Human THP-1 macrophages 12 h after infection with modified vaccinia Ankara under cytosine arabinoside, compared with mock infection [1-171 of 1710]

PMA-differentiated THP-1 macrophages were infected with modified vaccinia Ankara (MVA) in the presence of cytosine arabinoside (AraC), or mock-infected, and harvested at 12 h. AraC inhibits viral DNA replication and so restricts the virus to expressing its early genes. This separates host responses that need only early viral functions from those that need later ones.

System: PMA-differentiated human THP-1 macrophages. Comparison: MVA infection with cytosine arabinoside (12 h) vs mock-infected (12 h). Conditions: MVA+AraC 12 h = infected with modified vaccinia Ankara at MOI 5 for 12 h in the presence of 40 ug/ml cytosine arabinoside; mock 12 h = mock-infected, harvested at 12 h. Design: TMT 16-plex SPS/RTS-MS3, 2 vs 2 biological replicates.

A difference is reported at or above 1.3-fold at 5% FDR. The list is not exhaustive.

Of 7234 proteins tested, 880 were higher and 830 lower in “MVA+AraC 12 h” than in “mock 12 h”.

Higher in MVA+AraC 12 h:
MVA074, Putative 49.8k protein [O57196]: 2000x, 2/2 agree
OPG084, RNA helicase NPH-II [O57193]: 590x, 2/2 agree
MVA142, Putative 14.4k protein [O57234]: 590x, 2/2 agree
MVA179, Putative 8.5k protein [O57258]: 520x, 2/2 agree
MVA174, Ankyrin-like [Q76RA5]: 380x, 2/2 agree
MVA006L, Protein C10 [O57167]: 300x, 2/2 agree
OPG056, Protein OPG056 [O57178]: 290x, 2/2 agree
MVA148, Putative 29.8k protein [O57239]: 290x, 2/2 agree
OPG080, Ribonucleoside-diphosphate reductase large subunit [Q76RD8]: 280x, 2/2 agree
OPG066, DNA-directed RNA polymerase 30 kDa polypeptide [O57187]: 270x, 2/2 agree
MVA072, IBT-dependent protein [Q76RD4]: 270x, 2/2 agree
OPG187, B1 kinase [O57252]: 260x, 2/2 agree
OPG112, Late protein OPG112 [O57208]: 250x, 2/2 agree
OPG135, Virion membrane protein OPG135 [O57222]: 210x, 2/2 agree
MVA115, 39kDa core protein [O57218]: 190x, 2/2 agree
OPG155, Envelope protein OPG155 [P60671]: 160x, 2/2 agree
MVA037, IActA-like proline repeat-containing protein [O57176]: 160x, 2/2 agree
OPG088, Glutaredoxin-2 [O57195]: 150x, 2/2 agree
OPG102, Cap-specific mRNA (nucleoside-2'-O-)-methyltransferase [Q76ZT1]: 150x, 2/2 agree
ACAM3000_MVA_187, IFN-alpha/beta-receptor-like secreted glycoprotein [Q6J345]: 150x, 2/2 agree
VITF3L, Intermediate transcription factor 3 large subunit [Q76RB3]: 150x, 2/2 agree
OPG113, mRNA-capping enzyme catalytic subunit [O57209]: 150x, 2/2 agree
ACAM3000_MVA_176, Soluble interferon-gamma receptor-like [Q6J356]: 150x, 2/2 agree
MVA189, Putative 21.7k protein [O57265]: 140x, 2/2 agree
OPG044, Protein K7 [Q76ZX2]: 130x, 2/2 agree
OPG180, DNA ligase [O57250]: 130x, 2/2 agree
OPG077, Telomere-binding protein OPG077 [O93117]: 130x, 2/2 agree
MVA036, Protein F7 [Q76RE5]: 130x, 2/2 agree
RPO132, DNA-directed RNA polymerase 133 kDa polypeptide [O57230]: 130x, 2/2 agree
OPG101, Thymidine kinase [O57203]: 120x, 2/2 agree
OPG185, Protein OPG185 [Q89182]: 120x, 2/2 agree
MVA152, C-type lectin-like type-II membrane protein [O57241]: 120x, 2/2 agree
OPG071, DNA polymerase [O57191]: 110x, 2/2 agree
MVA132R, DNA polymerase processivity factor component A20 [P68709]: 110x, 2/2 agree
OPG146, Protein OPG146 [P68713]: 110x, 2/2 agree
ACAM3000_MVA_059, CPXV078 protein [Q6J3H0]: 100x, 2/2 agree
MVA156, Putative 8.8k protein [A9J0Z1]: 100x, 2/2 agree
OPG105, DNA-directed RNA polymerase 147 kDa polypeptide [O57204]: 100x, 2/2 agree
ACAM3000_MVA_052, Protein E5 [Q6J3H8]: 100x, 2/2 agree
MVA129R, Transcript termination protein A18 [O57227]: 99x, 2/2 agree
TMK, Thymidylate kinase [Q76RA8]: 98x, 2/2 agree
MVA021, Alpha-amanitin sensitive protein [O93116]: 97x, 2/2 agree
MVA095, Late gene transcription factor VLTF-4 [Q76RC5]: 88x, 2/2 agree
MVA128, 23k IMV membrane protein [O57226]: 86x, 2/2 agree
OPG119, DNA-directed RNA polymerase 18 kDa subunit [Q76ZS0]: 86x, 2/2 agree
OPG198, Pseudokinase OPG198 [O57259]: 85x, 2/2 agree
OPG027, Interferon antagonist OPG027 [P68598]: 84x, 2/2 agree
MVA046, Protein F16 [O57182]: 84x, 2/2 agree
OPG054, Serine/threonine-protein kinase 2 [O57177]: 81x, 2/2 agree
MVA019, Putative 18.2k protein [O93115]: 78x, 2/2 agree
MVA008, Interleukin-18-binding protein [O57169]: 76x, 2/2 agree
MVA159, Putative 27.6k protein [O57247]: 75x, 2/2 agree
OPG090, DNA-directed RNA polymerase 7 kDa subunit [P68314]: 74x, 2/2 agree
OPG085, Metalloendopeptidase OPG085 [P68492]: 72x, 2/2 agree
MVA102, Primase D5 [O93119]: 72x, 2/2 agree
OPG075, Glutaredoxin-1 [Q76ZV3]: 71x, 2/2 agree
MVA106, 25k mutT-like protein [O57212]: 67x, 2/2 agree
MVA055, Membrane protein [O57190]: 67x, 2/2 agree
RAP94, RNA polymerase-associated transcription-specificity factor RAP94 [O57207]: 66x, 2/2 agree
MVA049, Putative 85.9k protein [O57185]: 65x, 2/2 agree
MVA117, Putative 43.1k protein [O57219]: 63x, 2/2 agree
MVA068, Topoisomerase II [O57192]: 62x, 2/2 agree
OPG131, DNA-directed RNA polymerase 19 kDa subunit [Q76ZQ8]: 62x, 2/2 agree
OPG133, Early transcription factor 82 kDa subunit [O57220]: 61x, 2/2 agree
ACAM3000_MVA_033, Pox_I6 domain-containing protein [Q6J3J6]: 60x, 2/2 agree
OPG048, Ribonucleoside-diphosphate reductase small chain [O57175]: 59x, 2/2 agree
MVA053, Expressed protein with predicted Mr of 66,700 [O57189]: 58x, 2/2 agree
OPG174, 3 beta-hydroxysteroid dehydrogenase/Delta 5-->4-isomerase [O57245]: 56x, 2/2 agree
MVA050, Double-stranded RNA binding protein [O57186]: 56x, 2/2 agree
MVA154R, Profilin [O57243]: 55x, 2/2 agree
OPG093, Late transcription factor 1 [O57198]: 53x, 2/2 agree
MVA127L, Virion membrane protein A16 [O93122]: 53x, 2/2 agree
OPG138, 25 kDa core protein OPG138 [O57224]: 53x, 2/2 agree
ACAM3000_MVA_082, Protein OPG097 [Q6J3E8]: 53x, 2/2 agree
OPG127, Viral late gene transcription factor 3 [Q76ZR2]: 52x, 2/2 agree
MVA047, 11k DNA binding phosphoprotein [O57183]: 51x, 2/2 agree
ACAM3000_MVA_121, Major core protein 4a precursor [Q6J3A9]: 51x, 2/2 agree
MVA083, 25 kDa major core protein [Q76RD0]: 48x, 2/2 agree
OPG115, Core protein OPG115 [O57210]: 48x, 2/2 agree
OPG046, Deoxyuridine 5'-triphosphate nucleotidohydrolase [Q76RE7]: 45x, 2/2 agree
VLTF2, Viral late gene transcription factor 2 [O57216]: 45x, 2/2 agree
NFKBIZ, NF-kappa-B inhibitor zeta [Q9BYH8] from Homo sapiens: 44x, 2/2 agree
MVA109L, mRNA-capping enzyme regulatory subunit [O57215]: 44x, 2/2 agree
MVA145, EEV glycoprotein [O57237]: 43x, 2/2 agree
RPO35, DNA-directed RNA polymerase 35 kDa subunit [O57233]: 43x, 2/2 agree

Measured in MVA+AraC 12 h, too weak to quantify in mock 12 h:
MVA057, Sulfhydryl oxidase [Q76RE2]: 2/2 replicates

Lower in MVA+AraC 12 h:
ENC1, Ectoderm-neural cortex protein 1 [O14682]: 100x, 2/2 agree
CDKN1A, Cyclin-dependent kinase inhibitor 1 [P38936]: 18x, 2/2 agree
ZFAND5, AN1-type zinc finger protein 5 [O76080]: 16x, 2/2 agree
SPP1, Osteopontin [P10451]: 14x, 2/2 agree
NFKBIE, NF-kappa-B inhibitor epsilon [O00221]: 14x, 2/2 agree
SPINT1, Kunitz-type protease inhibitor 1 [O43278]: 13x, 2/2 agree
MID1IP1, Mid1-interacting protein 1 [Q9NPA3]: 12x, 2/2 agree
CCND1, G1/S-specific cyclin-D1 [P24385]: 12x, 2/2 agree
BCL6, B-cell lymphoma 6 protein [P41182]: 11x, 2/2 agree
SEMA7A, Semaphorin-7A [O75326]: 9.9x, 2/2 agree
MMP1, Interstitial collagenase [P03956]: 9.7x, 2/2 agree
TIMP1, Metalloproteinase inhibitor 1 [P01033]: 9.6x, 2/2 agree
DUSP6, Dual specificity protein phosphatase 6 [Q16828]: 8.3x, 2/2 agree
RGS1, Regulator of G-protein signaling 1 [Q08116]: 8.2x, 2/2 agree
ABHD2, Monoacylglycerol lipase ABHD2 [P08910]: 8.2x, 2/2 agree
DENND4C, DENN domain-containing protein 4C [Q5VZ89]: 8.1x, 2/2 agree
CXXC5, CXXC-type zinc finger protein 5 [Q7LFL8]: 7.9x, 2/2 agree
TDO2, Tryptophan 2,3-dioxygenase [P48775]: 7.4x, 2/2 agree
IFITM10, Interferon-induced transmembrane protein 10 [A6NMD0]: 7.3x, 2/2 agree
EXO5, Exonuclease V [Q9H790]: 6.7x, 2/2 agree
CSF1R, Macrophage colony-stimulating factor 1 receptor [P07333]: 6.6x, 2/2 agree
TOB2, Protein Tob2 [Q14106]: 6.4x, 2/2 agree
JAG1, Protein jagged-1 [P78504]: 6.1x, 2/2 agree
ADAMTS8, A disintegrin and metalloproteinase with thrombospondin motifs 8 [Q9UP79]: 6x, 2/2 agree
LAPTM5, Lysosomal-associated transmembrane protein 5 [Q13571]: 5.9x, 2/2 agree
RTL8C, Retrotransposon Gag-like protein 8C [A6ZKI3]: 5.9x, 2/2 agree
CPE, Carboxypeptidase E [P16870]: 5.9x, 2/2 agree
DUSP5, Dual specificity protein phosphatase 5 [Q16690]: 5.8x, 2/2 agree
PAM, Peptidyl-glycine alpha-amidating monooxygenase [P19021]: 5.7x, 2/2 agree
HAVCR2, Hepatitis A virus cellular receptor 2 [Q8TDQ0]: 5.7x, 2/2 agree
FBXO22, F-box only protein 22 [Q8NEZ5]: 5.7x, 2/2 agree
CST3, Cystatin-C [P01034]: 5.4x, 2/2 agree
SGK1, Serine/threonine-protein kinase Sgk1 [O00141]: 5.3x, 2/2 agree
UBE2S, Ubiquitin-conjugating enzyme E2 S [Q16763]: 5.2x, 2/2 agree
DCSTAMP, Dendritic cell-specific transmembrane protein [Q9H295]: 5.2x, 2/2 agree
MTCL2, Microtubule cross-linking factor 2 [O94964]: 5.1x, 2/2 agree
APLP2, Amyloid beta precursor like protein 2 [Q06481]: 5.1x, 2/2 agree
NRIP3, Nuclear receptor-interacting protein 3 [Q9NQ35]: 4.8x, 2/2 agree
MMP9, Matrix metalloproteinase-9 [P14780]: 4.7x, 2/2 agree
KLF3, Krueppel-like factor 3 [P57682]: 4.7x, 2/2 agree
DERPC, Decreased expression in renal and prostate cancer protein [P0CG12]: 4.7x, 2/2 agree
CD14, Monocyte differentiation antigen CD14 [P08571]: 4.7x, 2/2 agree
NRG1, Pro-neuregulin-1, membrane-bound isoform [Q02297]: 4.6x, 2/2 agree
IL6R, Interleukin-6 receptor subunit alpha [P08887]: 4.5x, 2/2 agree
RBM18, Probable RNA-binding protein 18 [Q96H35]: 4.5x, 2/2 agree
C14orf119, Uncharacterized protein C14orf119 [Q9NWQ9]: 4.4x, 2/2 agree
MILR1, Allergin-1 [Q7Z6M3]: 4.3x, 2/2 agree
REST, RE1-silencing transcription factor [Q13127]: 4.3x, 2/2 agree
PJA2, E3 ubiquitin-protein ligase Praja-2 [O43164]: 4.3x, 2/2 agree
IL1B, Interleukin-1 beta [P01584]: 4.2x, 2/2 agree
TRPC4AP, Short transient receptor potential channel 4-associated protein [Q8TEL6]: 4.2x, 2/2 agree
PCDHGC3, Protocadherin gamma-C3 [Q9UN70]: 4.2x, 2/2 agree
PIAS4, E3 SUMO-protein ligase PIAS4 [Q8N2W9]: 4.2x, 2/2 agree
CD4, T-cell surface glycoprotein CD4 [P01730]: 4.1x, 2/2 agree
ZFAND6, AN1-type zinc finger protein 6 [Q6FIF0]: 4.1x, 2/2 agree
FURIN, Furin [P09958]: 4.1x, 2/2 agree
ITM2B, Integral membrane protein 2B [Q9Y287]: 4x, 2/2 agree
FEM1B, Protein fem-1 homolog B [Q9UK73]: 4x, 2/2 agree
PRDM1, PR domain zinc finger protein 1 [O75626]: 3.9x, 2/2 agree
IFFO1, Non-homologous end joining factor IFFO1 [Q0D2I5]: 3.9x, 2/2 agree
JUNB, Transcription factor JunB [P17275]: 3.9x, 2/2 agree
UBL5, Ubiquitin-like protein 5 [Q9BZL1]: 3.8x, 2/2 agree
C1orf43, Protein C1orf43 [Q9BWL3]: 3.8x, 2/2 agree
SREBF2, Sterol regulatory element-binding protein 2 [Q12772]: 3.8x, 2/2 agree
LTBP2, Latent-transforming growth factor beta-binding protein 2 [Q14767]: 3.8x, 2/2 agree
QSOX1, Sulfhydryl oxidase 1 [O00391]: 3.7x, 2/2 agree
DOT1L, Histone-lysine N-methyltransferase, H3 lysine-79 specific [Q8TEK3]: 3.7x, 2/2 agree
GLG1, Golgi apparatus protein 1 [Q92896]: 3.7x, 2/2 agree
TOGARAM1, TOG array regulator of axonemal microtubules protein 1 [Q9Y4F4]: 3.6x, 2/2 agree
SEZ6L2, Seizure 6-like protein 2 [Q6UXD5]: 3.6x, 2/2 agree
AMD1, S-adenosylmethionine decarboxylase proenzyme [P17707]: 3.6x, 2/2 agree
XAGE1A, X antigen family member 1 [Q9HD64]: 3.5x, 2/2 agree
DENND6A, Protein DENND6A [Q8IWF6]: 3.5x, 2/2 agree
SPA17, Sperm surface protein Sp17 [Q15506]: 3.5x, 2/2 agree
FAM204A, Protein FAM204A [Q9H8W3]: 3.5x, 2/2 agree
HSPB7, Heat shock protein beta-7 [Q9UBY9]: 3.4x, 2/2 agree
CYP1B1, Cytochrome P450 1B1 [Q16678]: 3.4x, 2/2 agree
TRIM8, E3 ubiquitin-protein ligase TRIM8 [Q9BZR9]: 3.4x, 2/2 agree
HES1, Transcription factor HES-1 [Q14469]: 3.4x, 2/2 agree
STK17A, Serine/threonine-protein kinase 17A [Q9UEE5]: 3.4x, 2/2 agree
BBLN, Bublin coiled-coil protein [Q9BUW7]: 3.4x, 2/2 agree
MMADHC, Cobalamin trafficking protein CblD [Q9H3L0]: 3.4x, 2/2 agree
CUEDC2, CUE domain-containing protein 2 [Q9H467]: 3.3x, 2/2 agree
ZFP36, mRNA decay activator protein ZFP36 [P26651]: 3.3x, 2/2 agree
CEBPB, CCAAT/enhancer-binding protein beta [P17676]: 3.2x, 2/2 agree

The host proteins that fall largely match those lost with untreated infection: ENC1, p21, ZFAND5, osteopontin, NF-kappa-B inhibitor epsilon, cyclin D1 and BCL6. This suggests that early viral gene products are enough for this remodelling. Virion membrane and envelope proteins are still detected at high levels, which may reflect incoming particles at high multiplicity or incomplete blockade of late gene expression. Histone and mitochondrial proteins tend to rise overall, possibly because dying cells lose cytoplasmic content.